== Chlorocebus sabaeus A0A0D9RVN8, Argininosuccinate synthase ==

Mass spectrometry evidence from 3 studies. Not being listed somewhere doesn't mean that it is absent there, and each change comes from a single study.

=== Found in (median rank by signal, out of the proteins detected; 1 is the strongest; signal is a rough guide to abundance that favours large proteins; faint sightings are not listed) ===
• COS-7 cells	no. 1800 of 7900 (1 study)
• Vero E6 cells	no. 2100 of 6100 (1 study)
• Vero E6 cells (Chlorocebus sabaeus with Severe acute respiratory syndrome coronavirus 2)	no. 2400 of 5300 (2 studies, 2100 to 2600)